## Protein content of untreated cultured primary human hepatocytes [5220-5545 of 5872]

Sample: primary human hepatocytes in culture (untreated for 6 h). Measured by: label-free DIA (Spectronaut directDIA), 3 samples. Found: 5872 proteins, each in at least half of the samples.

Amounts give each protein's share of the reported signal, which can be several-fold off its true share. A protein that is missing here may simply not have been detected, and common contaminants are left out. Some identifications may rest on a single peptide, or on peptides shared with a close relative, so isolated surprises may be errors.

gene_name	name	abundance (ppm)	found_in
LCK	Tyrosine-protein kinase Lck	2.3	3/3
NOMO1	BOS complex subunit NOMO1	2.3	3/3
UNK	RING finger protein unkempt homolog	2.3	3/3
ARVCF	Splicing regulator ARVCF	2.3	3/3
IFI44	Interferon-induced protein 44	2.3	3/3
WAPL	Wings apart-like protein homolog	2.3	3/3
WDR75	WD repeat-containing protein 75	2.3	3/3
RCN2	Reticulocalbin-2	2.3	3/3
SMG9	Nonsense-mediated mRNA decay factor SMG9	2.3	3/3
BNIP2	BCL2/adenovirus E1B 19 kDa protein-interacting protein 2	2.3	3/3
FRMD8	FERM domain-containing protein 8	2.3	3/3
PYCARD	Apoptosis-associated speck-like protein containing a CARD	2.3	3/3
ATG2B	Autophagy-related protein 2 homolog B	2.3	3/3
DHX32	Putative pre-mRNA-splicing factor ATP-dependent RNA helicase DHX32	2.3	3/3
ARL2	ADP-ribosylation factor-like protein 2	2.3	3/3
MINK1	Misshapen-like kinase 1	2.3	3/3
UNC93B1	Protein unc-93 homolog B1	2.3	3/3
FDX2	Ferredoxin-2, mitochondrial	2.3	3/3
TRIM14	Tripartite motif-containing protein 14	2.3	3/3
RANBP9	Ran-binding protein 9	2.3	3/3
TOE1	Target of EGR1 protein 1	2.3	3/3
FAM120B	Constitutive coactivator of peroxisome proliferator-activated receptor gamma	2.3	3/3
SLC12A7	Solute carrier family 12 member 7	2.3	3/3
GOLGA1	Golgin subfamily A member 1	2.3	3/3
TUT1	Speckle targeted PIP5K1A-regulated poly(A) polymerase	2.3	3/3
MICALL1	MICAL-like protein 1	2.3	3/3
RNF31	E3 ubiquitin-protein ligase RNF31	2.3	3/3
POLD1	DNA polymerase delta catalytic subunit	2.3	3/3
STYXL2	Serine/threonine/tyrosine-interacting-like protein 2	2.3	3/3
CWC27	Spliceosome-associated protein CWC27 homolog	2.3	3/3
SGTA	Small glutamine-rich tetratricopeptide repeat-containing protein alpha	2.3	3/3
GDAP2	Ganglioside-induced differentiation-associated protein 2	2.2	3/3
APOA2	Apolipoprotein A-II	2.2	3/3
CC2D1B	Coiled-coil and C2 domain-containing protein 1B	2.2	3/3
NDUFAF6	NADH dehydrogenase (ubiquinone) complex I, assembly factor 6	2.2	3/3
DNM3	Dynamin-3	2.2	3/3
ARMH3	Armadillo-like helical domain-containing protein 3	2.2	3/3
SMC5	Structural maintenance of chromosomes protein 5	2.2	3/3
LUZP1	Leucine zipper protein 1	2.2	3/3
ZZEF1	Zinc finger ZZ-type and EF-hand domain-containing protein 1	2.2	3/3
CYB5R2	NADH-cytochrome b5 reductase 2	2.2	3/3
TYSND1	Peroxisomal leader peptide-processing protease	2.2	3/3
HDAC10	Polyamine deacetylase HDAC10	2.2	3/3
VAV3	Guanine nucleotide exchange factor VAV3	2.2	3/3
G6PD	Glucose-6-phosphate 1-dehydrogenase	2.2	3/3
EPN2	Epsin-2	2.2	3/3
CA9	Carbonic anhydrase 9	2.2	2/3
BCL10	B-cell lymphoma/leukemia 10	2.2	3/3
DRC1	Dynein regulatory complex protein 1	2.2	3/3
MCM3AP	Germinal-center associated nuclear protein	2.2	3/3
SLC25A24	Mitochondrial adenyl nucleotide antiporter SLC25A24	2.2	3/3
DCP1A	mRNA-decapping enzyme 1A	2.2	3/3
MTO1	5-taurinomethyluridine-[tRNA] synthase subunit MTO1, mitochondrial	2.2	3/3
CAPG	Macrophage-capping protein	2.2	3/3
ATAD3C	ATPase family AAA domain-containing protein 3C	2.2	3/3
RNF214	RING finger protein 214	2.2	3/3
KALRN	Kalirin	2.2	3/3
DNAJC17	DnaJ homolog subfamily C member 17	2.2	3/3
COA1	Cytochrome c oxidase assembly factor 1 homolog	2.2	3/3
RANBP10	Ran-binding protein 10	2.2	3/3
MED23	Mediator of RNA polymerase II transcription subunit 23	2.2	3/3
ATF3	Cyclic AMP-dependent transcription factor ATF-3	2.2	3/3
LETM2	LETM1 domain-containing protein LETM2, mitochondrial	2.2	3/3
VPS18	Vacuolar protein sorting-associated protein 18 homolog	2.2	3/3
SYNE1	Nesprin-1	2.2	3/3
TRIM3	Tripartite motif-containing protein 3	2.2	3/3
PLBD1	Phospholipase B-like 1	2.2	3/3
ANKLE2	Ankyrin repeat and LEM domain-containing protein 2	2.2	3/3
IL6ST	Interleukin-6 receptor subunit beta	2.2	3/3
PRMT7	Protein arginine N-methyltransferase 7	2.1	3/3
SLC25A23	Mitochondrial adenyl nucleotide antiporter SLC25A23	2.1	3/3
C11orf52	Uncharacterized protein C11orf52	2.1	3/3
NEDD4	E3 ubiquitin-protein ligase NEDD4	2.1	3/3
PTPRK	Receptor-type tyrosine-protein phosphatase kappa	2.1	3/3
BCR	Breakpoint cluster region protein	2.1	3/3
GPR180	Integral membrane protein GPR180	2.1	3/3
NSUN6	tRNA (cytosine(72)-C(5))-methyltransferase NSUN6	2.1	3/3
KLC1	Kinesin light chain 1	2.1	3/3
C1orf53	Uncharacterized protein C1orf53	2.1	3/3
ERCC5	DNA excision repair protein ERCC-5	2.1	3/3
MED15	Mediator of RNA polymerase II transcription subunit 15	2.1	3/3
RNF126	E3 ubiquitin-protein ligase RNF126	2.1	3/3
PUS10	tRNA pseudouridine synthase Pus10	2.1	3/3
CTDSP1	Carboxy-terminal domain RNA polymerase II polypeptide A small phosphatase 1	2.1	3/3
TSSC4	U5 small nuclear ribonucleoprotein TSSC4	2.1	3/3
TRRAP	Transformation/transcription domain-associated protein	2.1	3/3
RPS6KB1	Ribosomal protein S6 kinase beta-1	2.1	3/3
MARCKSL1	MARCKS-related protein	2.1	3/3
C1orf174	UPF0688 protein C1orf174	2.1	3/3
DTNBP1	Dysbindin	2.1	2/3
HYCC1	Hyccin	2.1	3/3
MAGED2	Melanoma-associated antigen D2	2.1	3/3
WDR59	GATOR2 complex protein WDR59	2.1	3/3
NENF	Neudesin	2.1	3/3
FYTTD1	UAP56-interacting factor	2.1	3/3
CAVIN1	Caveolae-associated protein 1	2.1	3/3
TGFBR1	TGF-beta receptor type-1	2.1	3/3
KIFC3	Kinesin-like protein KIFC3	2.1	3/3
MAPKAP1	Target of rapamycin complex 2 subunit MAPKAP1	2.1	3/3
RBBP6	E3 ubiquitin-protein ligase RBBP6	2.1	3/3
TPK1	Thiamine pyrophosphokinase 1	2.1	3/3
SLC4A4	Electrogenic sodium bicarbonate cotransporter 1	2.1	3/3
PJA2	E3 ubiquitin-protein ligase Praja-2	2.1	3/3
PRPF39	Pre-mRNA-processing factor 39	2.1	3/3
MKLN1	Muskelin	2.1	3/3
ZCCHC3	Zinc finger CCHC domain-containing protein 3	2.1	3/3
DSG2	Desmoglein-2	2.1	3/3
JUND	Transcription factor JunD	2.1	3/3
YTHDF1	YTH domain-containing family protein 1	2.1	3/3
SLPI	Antileukoproteinase	2.1	3/3
C2orf76	UPF0538 protein C2orf76	2.1	3/3
ICA1	Islet cell autoantigen 1	2.1	3/3
STARD7	StAR-related lipid transfer protein 7, mitochondrial	2.1	3/3
RNGTT	mRNA-capping enzyme	2.1	3/3
ZBTB8OS	Protein archease	2.1	3/3
RABGAP1	Rab GTPase-activating protein 1	2.1	3/3
LRMDA	Leucine-rich melanocyte differentiation-associated protein	2	3/3
XAF1	XIAP-associated factor 1	2	3/3
SLC25A26	Mitochondrial S-adenosylmethionine carrier protein	2	3/3
TMEM181	Transmembrane protein 181	2	3/3
C6orf47	Uncharacterized protein C6orf47	2	3/3
TPM4	Tropomyosin alpha-4 chain	2	3/3
JMJD4	2-oxoglutarate and iron-dependent oxygenase JMJD4	2	3/3
METTL15	12S rRNA N(4)-cytidine methyltransferase METTL15	2	3/3
CASKIN2	Caskin-2	2	3/3
TUFT1	Tuftelin	2	3/3
NDST1	Bifunctional heparan sulfate N-deacetylase/N-sulfotransferase 1	2	3/3
GDPGP1	GDP-D-glucose phosphorylase 1	2	3/3
MARK2	Serine/threonine-protein kinase MARK2	2	3/3
PARP10	Protein mono-ADP-ribosyltransferase PARP10	2	3/3
STX16	Syntaxin-16	2	3/3
IRF2BPL	Probable E3 ubiquitin-protein ligase IRF2BPL	2	3/3
DHX37	Probable ATP-dependent RNA helicase DHX37	2	3/3
RBMX2	RNA-binding motif protein, X-linked 2	2	3/3
KIF13A	Kinesin-like protein KIF13A	2	3/3
PROX1	Prospero homeobox protein 1	2	3/3
POLG2	DNA polymerase subunit gamma-2	2	3/3
INPP5A	Inositol polyphosphate-5-phosphatase A	2	3/3
IDUA	Alpha-L-iduronidase	2	3/3
TEX10	Testis-expressed protein 10	2	3/3
SERAC1	Protein SERAC1	2	3/3
SGK3	Serine/threonine-protein kinase Sgk3	2	3/3
SLC25A28	Mitoferrin-2	2	3/3
PLD1	Phospholipase D1	2	3/3
TMEM86B	Lysoplasmalogenase TMEM86B	2	3/3
PIK3C2A	Phosphatidylinositol 4-phosphate 3-kinase C2 domain-containing subunit alpha	2	3/3
EIF1AD	Probable RNA-binding protein EIF1AD	2	3/3
RABL6	Rab-like protein 6	2	3/3
ZNRF2	E3 ubiquitin-protein ligase ZNRF2	2	2/3
KCTD14	BTB/POZ domain-containing protein KCTD14	2	3/3
FAM20C	Extracellular serine/threonine protein kinase FAM20C	2	3/3
HCN3	Potassium/sodium hyperpolarization-activated cyclic nucleotide-gated channel 3	2	3/3
LRRC41	Leucine-rich repeat-containing protein 41	2	3/3
CANT1	Soluble calcium-activated nucleotidase 1	2	3/3
INTS12	Integrator complex subunit 12	1.9	3/3
HKDC1	Hexokinase HKDC1	1.9	3/3
PACS1	Phosphofurin acidic cluster sorting protein 1	1.9	2/3
GUF1	Translation factor GUF1, mitochondrial	1.9	3/3
SP1	Transcription factor Sp1	1.9	3/3
PTS	6-pyruvoyl tetrahydrobiopterin synthase	1.9	3/3
BLNK	B-cell linker protein	1.9	3/3
SERPINA5	Plasma serine protease inhibitor	1.9	3/3
LMBRD2	G-protein coupled receptor-associated protein LMBRD2	1.9	3/3
HGFAC	Hepatocyte growth factor activator serine protease	1.9	3/3
DOCK8	Dedicator of cytokinesis protein 8	1.9	3/3
ZBTB20	Zinc finger and BTB domain-containing protein 20	1.9	3/3
TRIM22	E3 ubiquitin-protein ligase TRIM22	1.9	3/3
MFSD10	Major facilitator superfamily domain-containing protein 10	1.9	3/3
PEDS1	Plasmanylethanolamine desaturase 1	1.9	3/3
TMEM176A	Transmembrane protein 176A	1.9	3/3
USP6NL	USP6 N-terminal-like protein	1.9	3/3
CCNYL1	Cyclin-Y-like protein 1	1.9	3/3
BLOC1S4	Biogenesis of lysosome-related organelles complex 1 subunit 4	1.9	3/3
MEAK7	MTOR-associated protein MEAK7	1.9	3/3
BCL3	B-cell lymphoma 3 protein	1.9	3/3
MICAL2	[F-actin]-monooxygenase MICAL2	1.9	3/3
ERN1	Serine/threonine-protein kinase/endoribonuclease IRE1	1.9	3/3
GEMIN8	Gem-associated protein 8	1.9	3/3
ARHGEF11	Rho guanine nucleotide exchange factor 11	1.9	3/3
NCKAP5	Nck-associated protein 5	1.9	3/3
USP3	Ubiquitin carboxyl-terminal hydrolase 3	1.9	3/3
SZT2	KICSTOR complex protein SZT2	1.9	3/3
TIMM9	Mitochondrial import inner membrane translocase subunit Tim9	1.9	3/3
TTC39B	Tetratricopeptide repeat protein 39B	1.9	3/3
ARHGAP21	Rho GTPase-activating protein 21	1.9	3/3
SNTA1	Alpha-1-syntrophin	1.9	3/3
POLR2K	DNA-directed RNA polymerases I, II, and III subunit RPABC4	1.9	3/3
CUSTOS	Protein CUSTOS	1.8	3/3
TNFAIP8	Tumor necrosis factor alpha-induced protein 8	1.8	3/3
MYCBP	c-Myc-binding protein	1.8	3/3
ACSL6	Long-chain-fatty-acid--CoA ligase 6	1.8	3/3
TPRN	Taperin	1.8	3/3
SMAD5	Mothers against decapentaplegic homolog 5	1.8	3/3
KMT2B	Histone-lysine N-methyltransferase 2B	1.8	3/3
NDUFC1	NADH dehydrogenase [ubiquinone] 1 subunit C1, mitochondrial	1.8	3/3
QSOX2	Sulfhydryl oxidase 2	1.8	3/3
FAM151A	Protein FAM151A	1.8	3/3
BNIP3L	BCL2/adenovirus E1B 19 kDa protein-interacting protein 3-like	1.8	3/3
MRPL33	Large ribosomal subunit protein bL33m	1.8	3/3
KCMF1	E3 ubiquitin-protein ligase KCMF1	1.8	3/3
MT1M	Metallothionein-1M	1.8	3/3
PFDN4	Prefoldin subunit 4	1.8	3/3
FAT1	Protocadherin Fat 1	1.8	3/3
TBC1D31	TBC1 domain family member 31	1.8	3/3
AFG2B	ATPase family gene 2 protein homolog B	1.8	3/3
TRAF4	TNF receptor-associated factor 4	1.8	3/3
ITGB2	Integrin beta-2	1.8	3/3
MAEA	E3 ubiquitin-protein transferase MAEA	1.8	3/3
SRD5A3	Polyprenal reductase	1.8	3/3
CACTIN	Splicing factor Cactin	1.8	3/3
ARRB2	Beta-arrestin-2	1.8	3/3
CHI3L1	Chitinase-3-like protein 1	1.8	3/3
RIOK2	Serine/threonine-protein kinase RIO2	1.8	3/3
IQCJ-SCHIP1/SCHIP1	IQCJ-SCHIP1 readthrough transcript protein	1.8	2/3
SNX8	Sorting nexin-8	1.8	3/3
SLC16A7	Monocarboxylate transporter 2	1.8	3/3
CCT6B	T-complex protein 1 subunit zeta-2	1.8	3/3
DDA1	DET1- and DDB1-associated protein 1	1.8	2/3
PIK3CB	Phosphatidylinositol 4,5-bisphosphate 3-kinase catalytic subunit beta isoform	1.8	3/3
VPS37A	Vacuolar protein sorting-associated protein 37A	1.8	3/3
MEN1	Menin	1.8	3/3
DENND4A	C-myc promoter-binding protein	1.8	3/3
RFC3	Replication factor C subunit 3	1.8	3/3
TSEN34	tRNA-splicing endonuclease subunit Sen34	1.8	3/3
USP28	Ubiquitin carboxyl-terminal hydrolase 28	1.8	3/3
CALCOCO2	Calcium-binding and coiled-coil domain-containing protein 2	1.8	3/3
DIPK1A	Divergent protein kinase domain 1A	1.8	3/3
ZC3H4	Zinc finger CCCH domain-containing protein 4	1.8	3/3
COMMD7	COMM domain-containing protein 7	1.8	3/3
CCDC43	Coiled-coil domain-containing protein 43	1.8	3/3
ITGB3	Integrin beta-3	1.7	3/3
APOBEC3F	DNA dC->dU-editing enzyme APOBEC-3F	1.7	3/3
FURIN	Furin	1.7	3/3
VIRMA	Protein virilizer homolog	1.7	3/3
WDR6	tRNA (34-2'-O)-methyltransferase regulator WDR6	1.7	3/3
GTF2H4	General transcription factor IIH subunit 4	1.7	3/3
C5orf22	UPF0489 protein C5orf22	1.7	3/3
GYG2	Glycogenin-2	1.7	3/3
FTSJ1	tRNA (cytidine(32)/guanosine(34)-2'-O)-methyltransferase	1.7	3/3
PGS1	CDP-diacylglycerol--glycerol-3-phosphate 3-phosphatidyltransferase, mitochondrial	1.7	3/3
TMEM260	Protein O-mannosyl-transferase TMEM260	1.7	3/3
ALKBH3	Alpha-ketoglutarate-dependent dioxygenase alkB homolog 3	1.7	3/3
MAPKAPK2	MAP kinase-activated protein kinase 2	1.7	3/3
TTC7B	Tetratricopeptide repeat protein 7B	1.7	3/3
SETMAR	Histone-lysine N-methyltransferase SETMAR	1.7	3/3
CAND2	Cullin-associated NEDD8-dissociated protein 2	1.7	3/3
GAFA1	Putative uncharacterized protein GAFA-1	1.7	3/3
SPEN	Msx2-interacting protein	1.7	3/3
CNOT11	CCR4-NOT transcription complex subunit 11	1.7	3/3
UBAC1	Ubiquitin-associated domain-containing protein 1	1.7	3/3
PPP4R2	Serine/threonine-protein phosphatase 4 regulatory subunit 2	1.7	3/3
NKRF	NF-kappa-B-repressing factor	1.7	3/3
KCTD12	BTB/POZ domain-containing protein KCTD12	1.7	3/3
DNAAF2	Protein kintoun	1.7	3/3
NME6	Nucleoside diphosphate kinase 6	1.7	3/3
PBRM1	Protein polybromo-1	1.7	3/3
PPIL2	RING-type E3 ubiquitin-protein ligase PPIL2	1.7	3/3
PANX1	Pannexin-1	1.7	3/3
DNAJC16	DnaJ homolog subfamily C member 16	1.7	3/3
PTPRM	Receptor-type tyrosine-protein phosphatase mu	1.7	2/3
ECD	Protein ecdysoneless homolog	1.7	3/3
MTMR9	Myotubularin-related protein 9	1.7	3/3
GTF3C1	General transcription factor 3C polypeptide 1	1.7	3/3
F10	Coagulation factor X	1.7	2/3
TERF2IP	Telomeric repeat-binding factor 2-interacting protein 1	1.7	3/3
NUDCD3	NudC domain-containing protein 3	1.7	3/3
FCGR2B/FCGR2C	Low affinity immunoglobulin gamma Fc region receptor II-b	1.7	3/3
GOLM1	Golgi membrane protein 1	1.7	3/3
RIN3	Ras and Rab interactor 3	1.7	3/3
RMND5A	E3 ubiquitin-protein transferase RMND5A	1.7	3/3
ASB6	Ankyrin repeat and SOCS box protein 6	1.7	3/3
CORO1A	Coronin-1A	1.7	3/3
MRFAP1	MORF4 family-associated protein 1	1.7	3/3
CNST	Consortin	1.7	3/3
PLD2	Phospholipase D2	1.6	3/3
PHLDA2	Pleckstrin homology-like domain family A member 2	1.6	3/3
CYFIP2	Cytoplasmic FMR1-interacting protein 2	1.6	3/3
MGAT4B	Alpha-1,3-mannosyl-glycoprotein 4-beta-N-acetylglucosaminyltransferase B	1.6	3/3
TRPC4AP	Short transient receptor potential channel 4-associated protein	1.6	3/3
RAP2A	Ras-related protein Rap-2a	1.6	3/3
COQ10A	Coenzyme Q-binding protein COQ10 homolog A, mitochondrial	1.6	3/3
CRYAB	Alpha-crystallin B chain	1.6	3/3
SH3KBP1	SH3 domain-containing kinase-binding protein 1	1.6	3/3
TCTN3	Tectonic-3	1.6	3/3
CYP1B1	Cytochrome P450 1B1	1.6	3/3
SYTL4	Synaptotagmin-like protein 4	1.6	3/3
RAB2B	Ras-related protein Rab-2B	1.6	3/3
FSTL3	Follistatin-related protein 3	1.6	3/3
C2CD2L	Phospholipid transfer protein C2CD2L	1.6	3/3
RRP7A	Ribosomal RNA-processing protein 7 homolog A	1.6	3/3
POLE3	DNA polymerase epsilon subunit 3	1.6	3/3
USP25	Ubiquitin carboxyl-terminal hydrolase 25	1.6	3/3
RND3	Rho-related GTP-binding protein RhoE	1.6	3/3
STARD3	StAR-related lipid transfer protein 3	1.6	3/3
URB2	Unhealthy ribosome biogenesis protein 2 homolog	1.6	3/3
SF3B5	Splicing factor 3B subunit 5	1.6	3/3
F11	Coagulation factor XI	1.6	2/3
RWDD2B	RWD domain-containing protein 2B	1.6	3/3
REXO4	RNA exonuclease 4	1.6	3/3
ZNF512B	Zinc finger protein 512B	1.6	3/3
ADA	Adenosine deaminase	1.6	3/3
PIGV	GPI alpha-1,6-mannosyltransferase 2	1.6	3/3
RIMOC1	RAB7A-interacting MON1-CCZ1 complex subunit 1	1.6	3/3
IRF2BP1	Interferon regulatory factor 2-binding protein 1	1.6	3/3
AP5Z1	AP-5 complex subunit zeta-1	1.6	3/3
TMEM201	Transmembrane protein 201	1.6	3/3
MAP3K7	Mitogen-activated protein kinase kinase kinase 7	1.6	3/3
CTU2	Cytoplasmic tRNA 2-thiolation protein 2	1.6	3/3
CYTH1/CYTH2	Cytohesin-1	1.5	3/3
DDX59	Probable ATP-dependent RNA helicase DDX59	1.5	3/3
XRCC4	DNA repair protein XRCC4	1.5	3/3
UBAP1	Ubiquitin-associated protein 1	1.5	3/3
NF1	Neurofibromin	1.5	3/3
CERS4	Ceramide synthase 4	1.5	3/3
ZHX2	Zinc fingers and homeoboxes protein 2	1.5	3/3
SYNE3	Nesprin-3	1.5	3/3
NDEL1/NDE1	Nuclear distribution protein nudE-like 1	1.5	3/3
PSTPIP2	Proline-serine-threonine phosphatase-interacting protein 2	1.5	3/3
NSMCE3	Non-structural maintenance of chromosomes element 3 homolog	1.5	3/3
CCDC28A	Coiled-coil domain-containing protein 28A	1.5	3/3
ISY1	Pre-mRNA-splicing factor ISY1 homolog	1.5	3/3
HK3	Hexokinase-3	1.5	3/3
RNASEL	2-5A-dependent ribonuclease	1.5	3/3
TRMT6	tRNA (adenine(58)-N(1))-methyltransferase non-catalytic subunit TRM6	1.5	3/3
COMMD9	COMM domain-containing protein 9	1.5	3/3
DOCK4	Dedicator of cytokinesis protein 4	1.5	3/3